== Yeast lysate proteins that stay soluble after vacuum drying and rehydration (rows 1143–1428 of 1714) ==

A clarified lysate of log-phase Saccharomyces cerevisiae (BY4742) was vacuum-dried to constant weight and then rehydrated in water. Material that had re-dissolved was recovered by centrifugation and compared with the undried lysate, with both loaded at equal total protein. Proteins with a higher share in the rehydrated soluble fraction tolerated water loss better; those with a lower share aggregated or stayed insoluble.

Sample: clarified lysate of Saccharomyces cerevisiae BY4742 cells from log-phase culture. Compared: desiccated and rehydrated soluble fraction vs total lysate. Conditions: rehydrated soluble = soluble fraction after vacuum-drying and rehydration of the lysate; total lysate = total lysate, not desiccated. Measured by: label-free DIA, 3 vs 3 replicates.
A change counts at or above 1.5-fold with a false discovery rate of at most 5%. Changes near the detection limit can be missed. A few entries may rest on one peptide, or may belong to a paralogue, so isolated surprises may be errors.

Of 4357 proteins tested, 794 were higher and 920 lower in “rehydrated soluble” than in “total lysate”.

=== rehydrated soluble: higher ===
YLR179C, Uncharacterized protein YLR179C; 1.7x, 3/3 agree
SIT4, Serine/threonine-protein phosphatase PP1-1; 1.7x, 3/3 agree
LAG2, Cullin-associated NEDD8-dissociated protein 1 homolog; 1.7x, 3/3 agree
KAE1, tRNA N6-adenosine threonylcarbamoyltransferase; 1.7x, 3/3 agree
RHO4, GTP-binding protein RHO4; 1.7x, 3/3 agree
LEU1, 3-isopropylmalate dehydratase; 1.7x, 3/3 agree
HSP60, Heat shock protein 60, mitochondrial; 1.7x, 3/3 agree
TOA2, Transcription initiation factor IIA subunit 2; 1.7x, 3/3 agree
DOA1, Protein DOA1; 1.7x, 3/3 agree
UBA1, Ubiquitin-activating enzyme E1 1; 1.7x, 3/3 agree
POR2, Non-selective voltage-gated ion channel 2; 1.7x, 2/2 agree
TYR1, Prephenate dehydrogenase [NADP(+)]; 1.7x, 3/3 agree
YML082W, Putative cystathionine gamma-synthase YML082W; 1.7x, 3/3 agree
LSB5, LAS seventeen-binding protein 5; 1.7x, 3/3 agree
PRY1, Protein PRY1; 1.7x, 3/3 agree
DLD3, D-2-hydroxyglutarate--pyruvate transhydrogenase DLD3; 1.7x, 3/3 agree
SXM1, Importin beta SMX1; 1.7x, 3/3 agree
PGK1, Phosphoglycerate kinase; 1.7x, 3/3 agree
RGI1, Respiratory growth induced protein 1; 1.7x, 3/3 agree
DSE4, Glucan endo-1,3-beta-D-glucosidase 1; 1.7x, 3/3 agree
YNL247W, Cysteine--tRNA ligase; 1.7x, 3/3 agree
GTT2, Glutathione S-transferase 2; 1.7x, 3/3 agree
RAD23, UV excision repair protein RAD23; 1.7x, 3/3 agree
FOL1, Folic acid synthesis protein FOL1; 1.7x, 3/3 agree
RAD6, Ubiquitin-conjugating enzyme E2 2; 1.7x, 3/3 agree
PRE8, Proteasome subunit alpha type-2; 1.7x, 3/3 agree
FRS2, Phenylalanine--tRNA ligase alpha subunit; 1.7x, 3/3 agree
PAN5, 2-dehydropantoate 2-reductase; 1.7x, 3/3 agree
GSH1, Glutamate--cysteine ligase; 1.7x, 3/3 agree
GDH2, NAD-specific glutamate dehydrogenase; 1.6x, 3/3 agree
PRO1, Glutamate 5-kinase; 1.6x, 3/3 agree
MAS1, Mitochondrial-processing peptidase subunit beta; 1.6x, 3/3 agree
CDC19, Pyruvate kinase 1; 1.6x, 3/3 agree
PAA1, Polyamine N-acetyltransferase 1; 1.6x, 3/3 agree
CAB3, Coenzyme A biosynthesis protein 3; 1.6x, 3/3 agree
HSP82, ATP-dependent molecular chaperone HSP82; 1.6x, 3/3 agree
MIX23, Mitochondrial intermembrane space cysteine motif-containing protein MIX23; 1.6x, 3/3 agree
MHT1, Homocysteine S-methyltransferase 1; 1.6x, 3/3 agree
CIN2, Tubulin-specific chaperone C; 1.6x, 3/3 agree
ROM1, RHO1 GDP-GTP exchange protein 1; 1.6x, 3/3 agree
CSE1, Importin alpha re-exporter; 1.6x, 3/3 agree
OCA2, Tyrosine-protein phosphatase-like protein OCA2; 1.6x, 3/3 agree
SFA1, S-(hydroxymethyl)glutathione dehydrogenase; 1.6x, 3/3 agree
HPM1, Histidine protein methyltransferase 1; 1.6x, 3/3 agree
GFA1, Glutamine--fructose-6-phosphate aminotransferase [isomerizing]; 1.6x, 3/3 agree
SIS2, Phosphopantothenoylcysteine decarboxylase subunit SIS2; 1.6x, 3/3 agree
ADE4, Amidophosphoribosyltransferase; 1.6x, 3/3 agree
CDC21, Thymidylate synthase; 1.6x, 3/3 agree
MET12, Methylenetetrahydrofolate reductase 1; 1.6x, 3/3 agree
DED81, Asparagine--tRNA ligase, cytoplasmic; 1.6x, 3/3 agree
SNF4, 5'-AMP-activated protein kinase subunit gamma; 1.6x, 3/3 agree
PMI40, Mannose-6-phosphate isomerase; 1.6x, 3/3 agree
RIM13, Calpain-like protease 1; 1.6x, 3/3 agree
YPI1, Type 1 phosphatases regulator YPI1; 1.6x, 3/3 agree
PSE1, Importin subunit beta-3; 1.6x, 3/3 agree
BOL2, BolA-like protein 2; 1.6x, 3/3 agree
MAS2, Mitochondrial-processing peptidase subunit alpha; 1.6x, 3/3 agree
YAR1, Ankyrin repeat-containing protein YAR1; 1.6x, 3/3 agree
NNR1, NAD(P)H-hydrate epimerase; 1.6x, 3/3 agree
YHR020W, Putative proline--tRNA ligase YHR020W; 1.6x, 3/3 agree
PPH21, Serine/threonine-protein phosphatase PP2A-1 catalytic subunit; 1.6x, 3/3 agree
UBC4, Ubiquitin-conjugating enzyme E2 4; 1.6x, 3/3 agree
SIM1, Probable secreted beta-glucosidase SIM1; 1.6x, 3/3 agree
IKS1, Probable serine/threonine-protein kinase IKS1; 1.6x, 3/3 agree
KRS1, Lysine--tRNA ligase, cytoplasmic; 1.6x, 3/3 agree
PRE9, Proteasome subunit alpha type-3; 1.6x, 3/3 agree
CYC8, General transcriptional corepressor CYC8; 1.6x, 3/3 agree
ARI1, NADPH-dependent aldehyde reductase ARI1; 1.6x, 3/3 agree
RPN10, 26S proteasome regulatory subunit RPN10; 1.6x, 3/3 agree
PSA1, Mannose-1-phosphate guanyltransferase; 1.6x, 3/3 agree
VPS36, Vacuolar protein-sorting-associated protein 36; 1.6x, 3/3 agree
PRS1, Ribose-phosphate pyrophosphokinase 1; 1.6x, 3/3 agree
SIW14, Inositol diphosphatase SIW14; 1.6x, 3/3 agree
SAP155, SIT4-associating protein SAP155; 1.6x, 3/3 agree
HTS1, Histidine--tRNA ligase, mitochondrial; 1.6x, 3/3 agree
OSH7, Oxysterol-binding protein homolog 7; 1.6x, 3/3 agree
BUD16, Putative pyridoxal kinase BUD16; 1.6x, 3/3 agree
DTD1, D-aminoacyl-tRNA deacylase; 1.6x, 3/3 agree
STF2, ATPase-stabilizing factor 15 kDa protein; 1.6x, 3/3 agree
ESS1, Peptidyl-prolyl cis-trans isomerase ESS1; 1.6x, 3/3 agree
TYW3, tRNA wybutosine-synthesizing protein 3; 1.6x, 3/3 agree
MTC1, Maintenance of telomere capping protein 1; 1.6x, 3/3 agree
MET16, Phosphoadenosine phosphosulfate reductase; 1.6x, 3/3 agree
VMA4, V-type proton ATPase subunit E; 1.6x, 3/3 agree
CCT5, T-complex protein 1 subunit epsilon; 1.6x, 3/3 agree
SCW10, Probable family 17 glucosidase SCW10; 1.6x, 3/3 agree
YCR090C, UPF0587 protein YCR090C; 1.6x, 3/3 agree
BAT2, Branched-chain-amino-acid aminotransferase, cytosolic; 1.6x, 3/3 agree
AIM29, Altered inheritance rate of mitochondria protein 29; 1.6x, 3/3 agree
LIA1, Deoxyhypusine hydroxylase; 1.6x, 3/3 agree
EHD3, Small ribosomal subunit protein mS47; 1.6x, 3/3 agree
LSO2, Protein LSO2; 1.6x, 3/3 agree
MRI1, Methylthioribose-1-phosphate isomerase; 1.6x, 3/3 agree
AIM2, Protein AIM2; 1.6x, 3/3 agree
MAK32, Protein MAK32; 1.6x, 3/3 agree
CAK1, Serine/threonine-protein kinase CAK1; 1.6x, 3/3 agree
LYS9, Saccharopine dehydrogenase [NADP(+), L-glutamate-forming]; 1.6x, 3/3 agree
HAT2, Histone acetyltransferase type B subunit 2; 1.6x, 3/3 agree
TRM11, tRNA (guanine(10)-N(2))-methyltransferase; 1.6x, 3/3 agree
ZTA1, Probable quinone oxidoreductase; 1.6x, 3/3 agree
FMP27, Protein FMP27, mitochondrial; 1.6x, 3/3 agree
MET1, Uroporphyrinogen-III C-methyltransferase; 1.6x, 3/3 agree
HSM3, DNA mismatch repair protein HSM3; 1.6x, 3/3 agree
GAD1, Glutamate decarboxylase; 1.6x, 3/3 agree
HEF3, Elongation factor 3B; 1.6x, 3/3 agree
FUM1, Fumarate hydratase, mitochondrial; 1.6x, 3/3 agree
KAP114, Importin subunit beta-5; 1.6x, 3/3 agree
ERG13, Hydroxymethylglutaryl-CoA synthase; 1.6x, 3/3 agree
RDL1, Thiosulfate:glutathione sulfurtransferase; 1.6x, 3/3 agree
TOS1, Probable circularly permuted 1,3-beta-glucanase TOS1; 1.6x, 3/3 agree
TSR2, Pre-rRNA-processing protein TSR2; 1.6x, 3/3 agree
EFM4, Protein-lysine N-methyltransferase EFM4; 1.6x, 3/3 agree
MXR1, Peptide methionine sulfoxide reductase; 1.6x, 3/3 agree
VPS4, Vacuolar protein sorting-associated protein 4; 1.6x, 3/3 agree
MES1, Methionine--tRNA ligase, cytoplasmic; 1.6x, 3/3 agree
ADE17, Bifunctional purine biosynthesis protein ADE17; 1.6x, 3/3 agree
AIM6, Altered inheritance of mitochondria protein 6; 1.6x, 3/3 agree
CAB2, Phosphopantothenate--cysteine ligase CAB2; 1.6x, 3/3 agree
ABP1, Actin-binding protein; 1.6x, 3/3 agree
PRY2, Protein PRY2; 1.6x, 3/3 agree
ADH4, Alcohol dehydrogenase 4; 1.6x, 3/3 agree
RNH202, Ribonuclease H2 subunit B; 1.6x, 3/3 agree
RAD53, Serine/threonine-protein kinase RAD53; 1.6x, 3/3 agree
RTT109, Histone acetyltransferase RTT109; 1.6x, 3/3 agree
CET1, mRNA-capping enzyme subunit beta; 1.6x, 3/3 agree
SDS24, Protein SDS24; 1.6x, 3/3 agree
ACH1, Acetyl-CoA hydrolase; 1.6x, 3/3 agree
MVP1, Sorting nexin MVP1; 1.6x, 3/3 agree
YMR315W, Uncharacterized protein YMR315W; 1.6x, 3/3 agree
SER1, Phosphoserine aminotransferase; 1.6x, 3/3 agree
GLT1, Glutamate synthase [NADH]; 1.6x, 3/3 agree
RDL2, Thiosulfate sulfurtransferase RDL2, mitochondrial; 1.6x, 3/3 agree
SFH5, Phosphatidylinositol transfer protein SFH5; 1.6x, 3/3 agree
IMA1, Oligo-1,6-glucosidase IMA1; 1.6x, 3/3 agree
AVL9, Late secretory pathway protein AVL9; 1.6x, 3/3 agree
NFU1, NifU-like protein, mitochondrial; 1.6x, 3/3 agree
MGE1, GrpE protein homolog, mitochondrial; 1.6x, 3/3 agree
SAM4, Homocysteine S-methyltransferase 2; 1.6x, 3/3 agree
PRE3, Proteasome subunit beta type-1; 1.6x, 3/3 agree
PYC1, Pyruvate carboxylase 1; 1.6x, 3/3 agree
KAR2, Endoplasmic reticulum chaperone BiP; 1.6x, 3/3 agree
VHS3, Phosphopantothenoylcysteine decarboxylase subunit VHS3; 1.6x, 3/3 agree
PPX1, Polyphosphatase; 1.6x, 3/3 agree

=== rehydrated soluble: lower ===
NUP57, Nucleoporin NUP57; 1.9x, 3/3 agree
NOP10, H/ACA ribonucleoprotein complex subunit NOP10; 1.9x, 3/3 agree
SEC22, Protein transport protein SEC22; 1.9x, 3/3 agree
TOM71, Protein TOM71; 1.9x, 3/3 agree
CBK1, Serine/threonine-protein kinase CBK1; 1.9x, 3/3 agree
HMS2, Probable transcription factor HMS2; 1.9x, 3/3 agree
TAX4, Protein TAX4; 1.9x, 2/2 agree
SOF1, Protein SOF1; 1.9x, 3/3 agree
YJR011C, Uncharacterized protein YJR011C; 1.9x, 3/3 agree
UBC7, Ubiquitin-conjugating enzyme E2 7; 1.9x, 3/3 agree
MIC19, MICOS complex subunit MIC19; 1.9x, 3/3 agree
MSC2, Probable zinc transporter MSC2; 1.9x, 3/3 agree
LCB5, Sphingoid long chain base kinase 5; 1.9x, 3/3 agree
CHS1, Chitin synthase 1; 1.9x, 3/3 agree
KTR4, Probable mannosyltransferase KTR4; 1.9x, 3/3 agree
BAP3, Valine amino-acid permease; 1.9x, 3/3 agree
PEP5, E3 ubiquitin-protein ligase PEP5; 1.9x, 3/3 agree
SAS10, Something about silencing protein 10; 1.9x, 3/3 agree
FAA4, Long-chain-fatty-acid--CoA ligase 4; 1.8x, 3/3 agree
GAR1, H/ACA ribonucleoprotein complex subunit GAR1; 1.8x, 3/3 agree
HMO1, High mobility group protein 1; 1.8x, 3/3 agree
MHR1, Large ribosomal subunit protein mL67; 1.8x, 3/3 agree
MNR2, Manganese resistance protein MNR2; 1.8x, 3/3 agree
YTA6, Probable 26S proteasome subunit YTA6; 1.8x, 3/3 agree
UTP5, U3 small nucleolar RNA-associated protein 5; 1.8x, 3/3 agree
LST8, Target of rapamycin complex subunit LST8; 1.8x, 3/3 agree
UPF3, Nonsense-mediated mRNA decay protein 3; 1.8x, 3/3 agree
YPQ1, Vacuolar lysine transporter YPQ1; 1.8x, 3/3 agree
YET1, Endoplasmic reticulum transmembrane protein 1; 1.8x, 3/3 agree
NSE3, Non-structural maintenance of chromosome element 3; 1.8x, 3/3 agree
GAS1, 1,3-beta-glucanosyltransferase GAS1; 1.8x, 3/3 agree
NUG1, Nuclear GTP-binding protein NUG1; 1.8x, 3/3 agree
SEC16, COPII coat assembly protein SEC16; 1.8x, 3/3 agree
RRP5, rRNA biogenesis protein RRP5; 1.8x, 3/3 agree
YLH47, LETM1 domain-containing protein YLH47, mitochondrial; 1.8x, 3/3 agree
PEF1, Peflin; 1.8x, 3/3 agree
SAR1, Small COPII coat GTPase SAR1; 1.8x, 3/3 agree
PBP1, PAB1-binding protein 1; 1.8x, 3/3 agree
YNR061C, Uncharacterized vacuolar membrane protein YNR061C; 1.8x, 2/2 agree
MSB1, Morphogenesis-related protein MSB1; 1.8x, 3/3 agree
ETP1, RING finger protein ETP1; 1.8x, 3/3 agree
FAA3, Long-chain-fatty-acid--CoA ligase 3; 1.8x, 3/3 agree
GPT2, Glycerol-3-phosphate O-acyltransferase 2; 1.8x, 3/3 agree
CSA1, CDC5 pindle pole body anchor protein 1; 1.8x, 3/3 agree
KRI1, Protein KRI1; 1.8x, 3/3 agree
TNA1, High-affinity nicotinic acid transporter; 1.8x, 2/2 agree
BEM2, GTPase-activating protein BEM2/IPL2; 1.8x, 3/3 agree
YAP3, AP-1-like transcription factor YAP3; 1.8x, 3/3 agree
VPS16, Vacuolar protein sorting-associated protein 16; 1.8x, 3/3 agree
FHL1, Pre-rRNA-processing protein FHL1; 1.8x, 3/3 agree
DSC3, DSC E3 ubiquitin ligase complex subunit 3; 1.8x, 3/3 agree
TGL5, Triacylglycerol lipase 5; 1.8x, 3/3 agree
YIP4, Protein YIP4; 1.8x, 3/3 agree
PET127, Putative mitochondrial translation system component PET127; 1.8x, 3/3 agree
YBR071W, Uncharacterized protein YBR071W; 1.8x, 3/3 agree
REX4, RNA exonuclease 4; 1.8x, 3/3 agree
VPS13, Intermembrane lipid transfer protein VPS13; 1.8x, 3/3 agree
UTP6, U3 small nucleolar RNA-associated protein 6; 1.8x, 3/3 agree
SFB2, SED5-binding protein 2; 1.8x, 3/3 agree
YHR131C, PH domain-containing protein YHR131C; 1.8x, 3/3 agree
YOP1, Protein YOP1; 1.8x, 3/3 agree
CAF4, CCR4-associated factor 4; 1.8x, 2/2 agree
RPA34, DNA-directed RNA polymerase I subunit RPA34; 1.8x, 3/3 agree
FIS1, Mitochondrial fission 1 protein; 1.8x, 3/3 agree
YBR238C, RNA-binding protein RMD9-like, mitochondrial; 1.8x, 3/3 agree
PBP4, Protein PBP4; 1.8x, 3/3 agree
DSF2, Protein DSF2; 1.8x, 3/3 agree
SDH2, Succinate dehydrogenase [ubiquinone] iron-sulfur subunit, mitochondrial; 1.8x, 3/3 agree
PHO90, Low-affinity phosphate transporter PHO90; 1.8x, 3/3 agree
MNT3, Alpha-1,3-mannosyltransferase MNT3; 1.8x, 3/3 agree
SLX4, Structure-specific endonuclease subunit SLX4; 1.8x, 2/2 agree
TGL4, Triacylglycerol lipase 4; 1.8x, 3/3 agree
SNU13, 13 kDa ribonucleoprotein-associated protein; 1.8x, 3/3 agree
ASK10, Activator of SKN7 protein 10; 1.8x, 3/3 agree
FUS3, Mitogen-activated protein kinase FUS3; 1.8x, 3/3 agree
MKK1, MAP kinase kinase MKK1/SSP32; 1.8x, 3/3 agree
IRA1, Inhibitory regulator protein IRA1; 1.8x, 3/3 agree
BRF1, Transcription factor IIIB 70 kDa subunit; 1.8x, 3/3 agree
MDV1, Mitochondrial division protein 1; 1.8x, 3/3 agree
YPL034W, Uncharacterized protein YPL034W; 1.8x, 3/3 agree
DHR2, Probable ATP-dependent RNA helicase DHR2; 1.8x, 3/3 agree
MDH3, Malate dehydrogenase, peroxisomal; 1.8x, 3/3 agree
IMP4, U3 small nucleolar ribonucleoprotein protein IMP4; 1.8x, 3/3 agree
GIC1, GTPase-interacting component 1; 1.8x, 2/2 agree
CDC39, General negative regulator of transcription subunit 1; 1.7x, 3/3 agree
CUE3, RQC trigger complex subunit CUE3; 1.7x, 3/3 agree
TOD6, Transcriptional regulatory protein TOD6; 1.7x, 3/3 agree
MAK5, ATP-dependent RNA helicase MAK5; 1.7x, 3/3 agree
DBP8, ATP-dependent RNA helicase DBP8; 1.7x, 3/3 agree
APS3, AP-3 complex subunit sigma; 1.7x, 3/3 agree
LSM12, Protein LSM12; 1.7x, 3/3 agree
CSN12, Cop9 signalosome complex subunit 12; 1.7x, 3/3 agree
NOP14, Nucleolar complex protein 14; 1.7x, 3/3 agree
FAR1, Cyclin-dependent kinase inhibitor FAR1; 1.7x, 3/3 agree
NOC4, Nucleolar complex protein 4; 1.7x, 3/3 agree
ELG1, Telomere length regulation protein ELG1; 1.7x, 3/3 agree
YPL150W, Putative serine/threonine-protein kinase YPL150W; 1.7x, 3/3 agree
ALK2, Serine/threonine-protein kinase Haspin homolog ALK2; 1.7x, 3/3 agree
URB2, Nucleolar pre-ribosomal-associated protein 2; 1.7x, 3/3 agree
SED5, Integral membrane protein SED5; 1.7x, 3/3 agree
MMS21, E3 SUMO-protein ligase MMS21; 1.7x, 3/3 agree
AKR1, Palmitoyltransferase AKR1; 1.7x, 3/3 agree
TYE7, Transcription factor TYE7; 1.7x, 3/3 agree
RAD5, DNA repair protein RAD5; 1.7x, 3/3 agree
GCR2, Glycolytic genes transcriptional activator GCR2; 1.7x, 3/3 agree
RER2, Dehydrodolichyl diphosphate synthase complex subunit RER2; 1.7x, 3/3 agree
DRS2, Phospholipid-transporting ATPase DRS2; 1.7x, 3/3 agree
ESC1, Silent chromatin protein ESC1; 1.7x, 3/3 agree
IRA2, Inhibitory regulator protein IRA2; 1.7x, 3/3 agree
PPN1, Endopolyphosphatase; 1.7x, 3/3 agree
RTN1, Reticulon-like protein 1; 1.7x, 3/3 agree
BMS1, Ribosome biogenesis protein BMS1; 1.7x, 3/3 agree
YPT31, GTP-binding protein YPT31/YPT8; 1.7x, 3/3 agree
MSC7, Putative aldehyde dehydrogenase-like protein YHR039C; 1.7x, 3/3 agree
MAM3, Protein MAM3; 1.7x, 3/3 agree
YRA1, RNA annealing protein YRA1; 1.7x, 3/3 agree
NBA1, Protein NBA1; 1.7x, 3/3 agree
NUP133, Nucleoporin NUP133; 1.7x, 3/3 agree
HOS2, Probable histone deacetylase HOS2; 1.7x, 3/3 agree
OGG1, N-glycosylase/DNA lyase; 1.7x, 3/3 agree
YHR127W, Uncharacterized protein YHR127W; 1.7x, 3/3 agree
TLG2, t-SNARE affecting a late Golgi compartment protein 2; 1.7x, 3/3 agree
CAF130, Protein CAF130; 1.7x, 3/3 agree
BRX1, Ribosome biogenesis protein BRX1; 1.7x, 3/3 agree
CDC36, General negative regulator of transcription subunit 2; 1.7x, 3/3 agree
SRS2, ATP-dependent DNA helicase SRS2; 1.7x, 3/3 agree
ECM25, Protein ECM25; 1.7x, 3/3 agree
CNE1, Calnexin homolog; 1.7x, 3/3 agree
SNA4, Protein SNA4; 1.7x, 3/3 agree
PTC4, Protein phosphatase 2C homolog 4; 1.7x, 3/3 agree
RPI1, Negative RAS protein regulator protein; 1.7x, 2/2 agree
NOP6, Nucleolar protein 6; 1.7x, 3/3 agree
YCR061W, Uncharacterized membrane protein YCR061W; 1.7x, 3/3 agree
REP2, Partitioning protein REP2; 1.7x, 3/3 agree
CIN8, Kinesin-like protein CIN8; 1.7x, 3/3 agree
BOI1, BEM1-interacting protein 1; 1.7x, 3/3 agree
YNL050C, Uncharacterized protein YNL050C; 1.7x, 3/3 agree
GFD1, mRNA transport factor GFD1; 1.7x, 3/3 agree
ELO1, Fatty acid elongase 1; 1.7x, 3/3 agree
YPK3, Serine/threonine-protein kinase YPK3; 1.7x, 3/3 agree
RPL33A, Large ribosomal subunit protein eL33A; 1.7x, 3/3 agree
YIM1, Protein YIM1; 1.7x, 3/3 agree
LCL2, Long chronological lifespan protein 2; 1.7x, 3/3 agree